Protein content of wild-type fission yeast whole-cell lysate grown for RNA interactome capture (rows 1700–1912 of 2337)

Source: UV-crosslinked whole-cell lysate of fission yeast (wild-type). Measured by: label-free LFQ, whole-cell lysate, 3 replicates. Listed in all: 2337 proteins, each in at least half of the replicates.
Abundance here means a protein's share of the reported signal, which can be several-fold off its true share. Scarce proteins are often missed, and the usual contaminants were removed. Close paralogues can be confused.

1700. Beta-1,3-galactosyltransferase pvg3 (pvg3) [Q9USX0] — 11 ppm
1701. Ubiquinone biosynthesis O-methyltransferase, mitochondrial (coq3) [O74421] — 11 ppm
1702. SNF1-like protein kinase ssp2 (ssp2) [O74536] — 11 ppm
1703. Golgi apparatus membrane protein tvp18 (tvp18) [O74375] — 11 ppm
1704. Ubiquitin-conjugating enzyme E2 15 (ubc15) [Q9Y818] — 11 ppm
1705. DNA replication licensing factor mcm7 (mcm7) [O75001] — 11 ppm
1706. Large ribosomal subunit protein mL57 (mrp15) [Q9Y7Z7] — 11 ppm
1707. GTP-binding protein gtr1 (gtr1) [O74824] — 11 ppm
1708. Ferrochelatase, mitochondrial (hem15) [O59786] — 11 ppm
1709. Pre-mRNA-splicing factor cwf14 (cwf14) [O74772] — 11 ppm
1710. Uncharacterized family 31 glucosidase C30D11.01c (SPAC30D11.01c) [Q09901] — 11 ppm
1711. Probable cardiolipin-specific deacylase 1, mitochondrial (SPAC6G10.03c) [O14249] — 11 ppm
1712. Dibasic-processing endoprotease (krp1) [Q09175] — 10 ppm
1713. Uncharacterized protein C1604.03c (SPBC1604.03c) [O94369] — 10 ppm
1714. Multicopy suppressor of sporulation protein msa1 (msa1) [Q10277] — 10 ppm
1715. Pre-mRNA-splicing factor prp12 (prp12) [Q9UTT2] — 10 ppm
1716. Structural maintenance of chromosomes protein 4 (cut3) [P41004] — 10 ppm
1717. Golgi apyrase (ynd1) [Q9USP2] — 10 ppm
1718. Transport protein particle subunit bet3 (bet3) [Q9P6P5] — 10 ppm
1719. Uncharacterized protein C29A10.17 (SPBC29A10.17) [C6Y4C6] — 10 ppm
1720. Nucleoporin nup45 (nup45) [Q09793] — 10 ppm
1721. Histone H2A.Z (pht1) [P48003] — 10 ppm
1722. Uncharacterized WD repeat-containing protein C824.04 (SPAC824.04) [Q9UT39] — 10 ppm
1723. Probable prefoldin subunit 1 (SPBC1D7.01) [O14334] — 10 ppm
1724. Exocyst complex component sec8 (sec8) [O74562] — 10 ppm
1725. Putative uncharacterized hydrolase C7D4.05 (SPAC7D4.05) [O14262] — 10 ppm
1726. mRNA 3'-end-processing protein rna14 (rna14) [O14233] — 10 ppm
1727. Mitofissin (atg44) [Q10167] — 10 ppm
1728. Small nuclear ribonucleoprotein G (smg1) [O74966] — 10 ppm
1729. CRAL-TRIO domain-containing protein C589.09, mitochondrial (SPAC589.09) [Q9HDZ5] — 10 ppm
1730. Ubiquitin carboxyl-terminal hydrolase 5 (ubp5) [Q09879] — 10 ppm
1731. Glutathione hydrolase proenzyme 1 (ggt1) [Q9US04] — 10 ppm
1732. Small nuclear ribonucleoprotein Sm D1 (smd1) [O42661] — 10 ppm
1733. Spindle assembly checkpoint component mad1 (mad1) [P87169] — 10 ppm
1734. Large ribosomal subunit protein P1A (rpp101) [P17476] — 10 ppm
1735. KRR1 small subunit processome component homolog (mis3) [O74777] — 10 ppm
1736. Meiotically up-regulated gene 33 protein (mug33) [O74472] — 10 ppm
1737. Phospholipid-transporting ATPase dnf2 (dnf2) [Q09891] — 10 ppm
1738. Pre-mRNA-splicing factor cwf10 (cwf10) [O94316] — 10 ppm
1739. Uncharacterized RNA-binding protein C126.11c (SPCC126.11c) [O94403] — 10 ppm
1740. Large ribosomal subunit protein mL44 (mrpl3) [O43042] — 10 ppm
1741. Leucine carboxyl methyltransferase 1 (ppm1) [O94257] — 10 ppm
1742. Uncharacterized protein C17C9.14 (SPAC17C9.14) [Q10485] — 10 ppm
1743. Ubiquitin-conjugating enzyme E2-20 kDa (ubc11) [O00103] — 10 ppm
1744. Histone acetyltransferase type B subunit 2 (mis16) [O94244] — 10 ppm
1745. Exosome complex component rrp45 (rrp45) [O74918] — 10 ppm
1746. Pre-mRNA-splicing factor sap145 (sap145) [Q9UUI3] — 9.9 ppm
1747. General negative regulator of transcription subunit 1 (not1) [P87112] — 9.9 ppm
1748. Nuclear polyadenylated RNA-binding protein nab2 (nab2) [O13713] — 9.9 ppm
1749. Probable peptide transporter ptr2 (ptr2) [Q9P380] — 9.9 ppm
1750. Exosome complex component rrp40 (rrp40) [O13903] — 9.8 ppm
1751. Protein mlo2 (mlo2) [Q09329] — 9.8 ppm
1752. ADP-ribosylation factor guanine nucleotide-exchange factor sec71 (sec71) [Q9UT02] — 9.8 ppm
1753. Protein mago nashi homolog (mnh1) [O43037] — 9.8 ppm
1754. Dolichyl-diphosphooligosaccharide--protein glycosyltransferase subunit 3 (ost3) [Q8TFH3] — 9.8 ppm
1755. Uncharacterized protein C162.06c (SPCC162.06c) [O74422] — 9.7 ppm
1756. THO complex subunit Tho3 (THO3) [Q9USL1] — 9.7 ppm
1757. cAMP-dependent protein kinase catalytic subunit (pka1) [P40376] — 9.7 ppm
1758. Uncharacterized protein C6C3.02c (SPAC6C3.02c) [Q10307] — 9.7 ppm
1759. UPF0664 stress-induced protein C29B12.11c (SPAC29B12.11c) [O14032] — 9.6 ppm
1760. RNA polymerase II-associated protein rba50 (rba50) [O43088] — 9.6 ppm
1761. Uncharacterized protein C1F12.04c (SPAC1F12.04c) [Q10346] — 9.6 ppm
1762. TATA-binding protein-associated factor mot1 (mot1) [O43065] — 9.6 ppm
1763. Uncharacterized protein C3B8.8 (SPBC3B8.08) [O59716] — 9.6 ppm
1764. Condensin complex subunit 3 (cnd3) [Q10429] — 9.6 ppm
1765. Protein sip5 (sip5) [O74775] — 9.5 ppm
1766. Uncharacterized alpha-1,2-galactosyltransferase C637.06 (SPAC637.06) [P78817] — 9.5 ppm
1767. MIP18 family protein C144.16 (SPAC144.16) [Q9UTL0] — 9.5 ppm
1768. Protein OS-9 homolog (yos9) [Q9UTC8] — 9.4 ppm
1769. Oxysterol-binding protein homolog C23H4.01c (osh3) [O13944] — 9.4 ppm
1770. U1 snRNP-associated protein usp109 (usp109) [O94621] — 9.3 ppm
1771. BAG family molecular chaperone regulator 1A (bag101) [O60125] — 9.3 ppm
1772. Peptidyl-prolyl cis-trans isomerase 9 (cyp9) [O74942] — 9.3 ppm
1773. Uncharacterized protein C24B11.08c (SPAC24B11.08c) [Q09895] — 9.3 ppm
1774. Probable 5-hydroxyisourate hydrolase (SPCC285.04) [O74492] — 9.2 ppm
1775. Probable prephenate dehydrogenase [NADP(+)] (tyr1) [O60078] — 9.2 ppm
1776. Inositol phosphosphingolipids phospholipase C (css1) [O74369] — 9.2 ppm
1777. H/ACA ribonucleoprotein complex subunit nop10 (nop10) [Q9P7M5] — 9.2 ppm
1778. rRNA-processing protein utp23 (utp23) [O74862] — 9.2 ppm
1779. Paired amphipathic helix protein pst2 (pst2) [O13919] — 9.2 ppm
1780. Endoplasmic reticulum mannosyl-oligosaccharide 1,2-alpha-mannosidase (SPAC2E1P5.01c) [Q9P7C3] — 9.1 ppm
1781. Ubiquitin conjugation factor E4 (ufd2) [Q9HE05] — 9.1 ppm
1782. Defective in cullin neddylation protein 1 (dcn1) [Q8WZK4] — 9.1 ppm
1783. DNA-directed RNA polymerase I subunit rpa34 (rpa34) [Q9USZ4] — 9.1 ppm
1784. Serine/threonine-protein kinase sid2 (sid2) [Q09898] — 9 ppm
1785. Transcriptional activator hap5 (hap5) [P79007] — 9 ppm
1786. Enolase 1-2 (eno102) [Q8NKC2] — 9 ppm
1787. ATP synthase subunit K, mitochondrial (atp19) [C6Y4A3] — 8.9 ppm
1788. C-4 methylsterol oxidase erg25 (erg25) [Q9UUH4] — 8.9 ppm
1789. Uncharacterized zinc transporter P8A3.03 (SPAP8A3.03) [Q9UT11] — 8.9 ppm
1790. ER membrane protein complex subunit 3 (SPBC1711.03) [Q9P787] — 8.9 ppm
1791. Silencing boundary-establishment protein FUB1-like protein (SPAC15E1.10) [Q9UTI1] — 8.9 ppm
1792. Isoamyl acetate-hydrolyzing esterase (iah1) [O74648] — 8.8 ppm
1793. UBX domain-containing protein 4 (ubx4) [Q9P7L2] — 8.8 ppm
1794. Flap endonuclease 1 (rad2) [P39750] — 8.8 ppm
1795. Dual specificity phosphatase ibp1 (ibp1) [Q8WZK3] — 8.8 ppm
1796. Serine/threonine-protein phosphatase 2A activator 1 (rrd1) [O36016] — 8.8 ppm
1797. Protein csh3 (csh3) [O43125] — 8.8 ppm
1798. Putative xanthine/uracil permease C887.17 (SPBC887.17) [O94300] — 8.7 ppm
1799. Ubiquitin-like modifier hub1 (hub1) [O94650] — 8.7 ppm
1800. Lipoyl synthase, mitochondrial (lip5) [O13642] — 8.7 ppm
1801. Adhesion defective protein 2 (adn2) [O94619] — 8.7 ppm
1802. U3 small nucleolar RNA-associated protein 17 (utp17) [O13878] — 8.7 ppm
1803. Succinate dehydrogenase assembly factor 2, mitochondrial (emi5) [Q10440] — 8.6 ppm
1804. Ubiquinone biosynthesis protein coq9, mitochondrial (coq9) [O13850] — 8.6 ppm
1805. Putative esterase C31F10.02 (SPBC31F10.02) [P87304] — 8.6 ppm
1806. Chromatin-associated protein swi6 (swi6) [P40381] — 8.6 ppm
1807. Cell wall integrity protein scw1 (scw1) [O74452] — 8.6 ppm
1808. Protein transport protein gos1 (gos1) [Q09835] — 8.5 ppm
1809. NAD-capped RNA hydrolase (SPBC1778.03c) [Q9Y7J0] — 8.5 ppm
1810. Shk1 kinase-binding protein 15 (skb15) [O74453] — 8.5 ppm
1811. Sad1-interacting factor 1 (sif1) [O74843] — 8.5 ppm
1812. Meiotically up-regulated gene 135 protein (mug135) [O74876] — 8.5 ppm
1813. DNA repair protein rhp51 (rhp51) [P36601] — 8.5 ppm
1814. U4/U6 snRNA-associated-splicing factor prp24 (prp24) [Q9USY2] — 8.4 ppm
1815. Uncharacterized protein C216.01c (SPBC216.01c) [Q9Y7J8] — 8.4 ppm
1816. Response regulator mcs4 (mcs4) [P87323] — 8.4 ppm
1817. UPF0654 protein C11D3.01c (SPAC11D3.01c) [Q10080] — 8.4 ppm
1818. Pre-mRNA-splicing factor prp1 (prp1) [Q12381] — 8.4 ppm
1819. Septum-promoting GTP-binding protein 1 (spg1) [P87027] — 8.4 ppm
1820. Syntaxin-like protein fsv1 (fsv1) [O14222] — 8.3 ppm
1821. Uncharacterized Rab geranylgeranyltransferase C15C4.03 (SPBC15C4.03) [O60112] — 8.3 ppm
1822. GRIP and coiled-coil domain-containing protein C365.11 (SPBC365.11) [Q9Y7X7] — 8.3 ppm
1823. Chromodomain helicase hrp1 (hrp1) [Q9US25] — 8.3 ppm
1824. Uncharacterized membrane protein C24H6.13 (SPAC24H6.13) [Q09766] — 8.3 ppm
1825. Serine/threonine-protein kinase ppk21 (ppk21) [Q9Y7J6] — 8.3 ppm
1826. TBC domain-containing protein C215.01 (SPBC215.01) [O43048] — 8.3 ppm
1827. 5'-3' exoribonuclease 2 (dhp1) [P40848] — 8.2 ppm
1828. Set3 complex subunit hif2 (hif2) [O74845] — 8.2 ppm
1829. DNA replication licensing factor mcm2 (mcm2) [P40377] — 8.2 ppm
1830. Copper amine oxidase-like protein cao2 (cao2) [O42890] — 8.2 ppm
1831. DNA ligase 1 (cdc17) [P12000] — 8.2 ppm
1832. Uncharacterized protein P4H10.18c (SPBP4H10.18c) [Q9P7D1] — 8.2 ppm
1833. Putative dipeptidyl aminopeptidase C2E11.08 (SPAC2E11.08) [O14073] — 8.2 ppm
1834. Uncharacterized ubiquitin-like protein C1E8.02 (SPBC1E8.02) [O42967] — 8.2 ppm
1835. Protein atp11, mitochondrial (atp11) [P87127] — 8.2 ppm
1836. Putative RNA polymerase II transcriptional coactivator (SPAC16A10.02) [P87294] — 8.2 ppm
1837. Uncharacterized protein C1494.09c (SPCC1494.09c) [O60083] — 8.1 ppm
1838. Cytochrome c oxidase assembly protein cox16, mitochondrial (cox16) [Q9UTK1] — 8.1 ppm
1839. Non-structural maintenance of chromosome element 4 (nse4) [Q6BDR8] — 8.1 ppm
1840. Epsin-1 (ent1) [O74423] — 8.1 ppm
1841. WHI2-like protein P4H10.16c (SPBP4H10.16c) [Q9P7D3] — 8 ppm
1842. NURS complex subunit red1 (red1) [Q9UTR8] — 8 ppm
1843. Lanosterol synthase erg7 (erg7) [Q10231] — 8 ppm
1844. 3-keto-steroid reductase erg27 (erg27) [O74732] — 8 ppm
1845. Glycerophosphocholine phosphodiesterase gde1 (gde1) [Q9C104] — 8 ppm
1846. Uncharacterized WD repeat-containing protein C1A6.02 (SPAC1A6.02) [O13856] — 8 ppm
1847. tRNA nucleotidyltransferase cca1 (cca1) [Q9UTQ0] — 8 ppm
1848. Phosphoinositide 3-phosphatase (SPAC19A8.03) [O13819] — 8 ppm
1849. Uncharacterized endoplasmic reticulum membrane protein C1709.03 (SPBC1709.03) [O74728] — 7.9 ppm
1850. Chromatin structure-remodeling complex subunit rsc1 (rsc1) [O74964] — 7.9 ppm
1851. tRNA (cytidine(32)/guanosine(34)-2'-O)-methyltransferase (trm7) [O36015] — 7.9 ppm
1852. O-glycoside alpha-1,2-mannosyltransferase homolog 5 (omh5) [Q96WW1] — 7.8 ppm
1853. Shuttling pre-60S factor C23B6.02c (SPCC23B6.02c) [Q9UUA0] — 7.8 ppm
1854. ATP-dependent RNA helicase dbp8 (dbp8) [Q9HGM5] — 7.8 ppm
1855. Casein kinase I homolog 1 (cki1) [P40233] — 7.8 ppm
1856. Uncharacterized protein C19D5.02c (SPAC19D5.02c) [Q1K9B6] — 7.8 ppm
1857. Uncharacterized protein C2F7.02c (SPAC2F7.02c) [Q09695] — 7.8 ppm
1858. DNA-directed RNA polymerase I subunit rpa43 (rpa43) [O43036] — 7.8 ppm
1859. Mitosis inducer protein kinase cdr2 (cdr2) [P87050] — 7.7 ppm
1860. MAP kinase kinase kinase wis4 (wis4) [O14299] — 7.7 ppm
1861. U3 small nucleolar ribonucleoprotein protein mpp10 (mpp10) [O13910] — 7.7 ppm
1862. Putative metal ion transporter C27B12.12c (pi066) [O13657] — 7.7 ppm
1863. Skb1 localization factor 1 (slf1) [Q9UT50] — 7.6 ppm
1864. Uncharacterized membrane protein P31B10.04 (SPCP31B10.04) [Q9USH0] — 7.6 ppm
1865. Vitamin B6 transporter bsu1 (bsu1) [P33532] — 7.6 ppm
1866. LSM complex subunit lsm2 (lsm2) [O94408] — 7.6 ppm
1867. Guanine nucleotide-binding protein subunit beta (git5) [Q10282] — 7.6 ppm
1868. Pre-mRNA-splicing factor cdc5 (cdc5) [P39964] — 7.6 ppm
1869. Zinc finger protein bud20 (bud20) [Q9P370] — 7.6 ppm
1870. Uncharacterized protein C12G12.11c (SPAC12G12.11c) [Q09874] — 7.5 ppm
1871. Calcium-transporting ATPase 1 (pmr1) [O59868] — 7.5 ppm
1872. Protein CASP (coy1) [O59795] — 7.5 ppm
1873. Uncharacterized protein C4C3.09 (SPBC4C3.09) [O43062] — 7.5 ppm
1874. Post-transcriptional regulator mkt1 (mkt1) [Q9UTN2] — 7.5 ppm
1875. Phospholipid:diacylglycerol acyltransferase (plh1) [O94680] — 7.4 ppm
1876. Putative fatty acid elongase 1 (SPAC1B2.03c) [Q9UTF7] — 7.4 ppm
1877. Protein kinase gsk31 (gsk31) [Q9URT9] — 7.4 ppm
1878. Transmembrane GTPase fzo1 (fzo1) [Q9USY7] — 7.3 ppm
1879. Vacuolar protein sorting-associated protein 26 (vps26) [Q10243] — 7.3 ppm
1880. Heat shock protein homolog C338.06c (SPCC338.06c) [O74984] — 7.3 ppm
1881. Galactose-1-phosphate uridylyltransferase (gal7) [Q9HDU5] — 7.3 ppm
1882. Uncharacterized protein C2C4.10c (SPAC2C4.10c) [O14043] — 7.3 ppm
1883. 3',5'-cyclic-nucleotide phosphodiesterase (cgs2) [P36599] — 7.3 ppm
1884. Probable catechol O-methyltransferase 2 (SPBPB21E7.04c) [Q8NKC1] — 7.3 ppm
1885. Uncharacterized protein C1F12.05 (SPAC1F12.05) [Q10347] — 7.2 ppm
1886. Uncharacterized protein C11E3.14 (SPAC11E3.14) [O13693] — 7.2 ppm
1887. Uncharacterized protein C18B11.06 (SPAC18B11.06) [Q09713] — 7.2 ppm
1888. Inositol phosphoceramide mannosyltransferase 3 (SPAC17G8.11c) [Q10323] — 7.2 ppm
1889. Uncharacterized protein C4B3.18 (SPCC4B3.18) [Q9USK7] — 7.2 ppm
1890. Putative ribosome biogenesis protein C8F11.04 (SPAC8F11.04) [Q9UT32] — 7.2 ppm
1891. Transcription initiation factor TFIID subunit 11 (taf11) [Q9US54] — 7.2 ppm
1892. Ribosome biogenesis protein NOP53 (rrp16) [Q9UUI4] — 7.2 ppm
1893. Pre-rRNA-processing protein rix1 (rix1) [P87243] — 7.1 ppm
1894. Frataxin homolog, mitochondrial (SPCC1183.03c) [O74831] — 7.1 ppm
1895. Conserved oligomeric Golgi complex subunit 3 (cog3) [Q9Y7Z4] — 7.1 ppm
1896. Protein-lysine N-methyltransferase efm4 (see1) [Q9P7Z3] — 7.1 ppm
1897. Probable methionine--tRNA ligase, mitochondrial (SPAC27E2.06c) [O14000] — 7.1 ppm
1898. GID complex subunit 8 (gid8) [Q10446] — 7 ppm
1899. Conserved oligomeric Golgi complex subunit 2 (cog2) [O59705] — 7 ppm
1900. GTP-binding protein gtr2 (gtr2) [O74544] — 7 ppm
1901. Mitochondrial genome maintenance protein mgm101 (mgm101) [O14354] — 7 ppm
1902. Initiation-specific alpha-1,6-mannosyltransferase (och1) [Q9UTR6] — 7 ppm
1903. Survival factor 2 (svf2) [Q9HGN8] — 7 ppm
1904. Uncharacterized protein C4B3.03c (SPCC4B3.03c) [Q9USJ3] — 7 ppm
1905. 2,5-diamino-6-ribosylamino-4(3H)-pyrimidinone 5'-phosphate reductase (SPBC21C3.10c) [Q9P7L3] — 6.9 ppm
1906. Probable actin-related protein 8 (SPAC664.02c) [Q9US07] — 6.9 ppm
1907. Uncharacterized protein C22F3.15 (SPAC22F3.15) [C6Y4B8] — 6.9 ppm
1908. Probable ubiquitin fusion degradation protein C12B10.01c (SPAC12B10.01c) [Q10435] — 6.9 ppm
1909. Uncharacterized J domain-containing protein SPAC1071.09c (SPAC1071.09c) [Q9UTQ5] — 6.9 ppm
1910. GTP-binding protein rho4 (rho4) [Q874R1] — 6.9 ppm
1911. Pre-mRNA-splicing factor sap114 (sap114) [O13900] — 6.9 ppm
1912. Putative serine/threonine-protein phosphatase C26H8.05c (SPBC26H8.05c) [O74789] — 6.8 ppm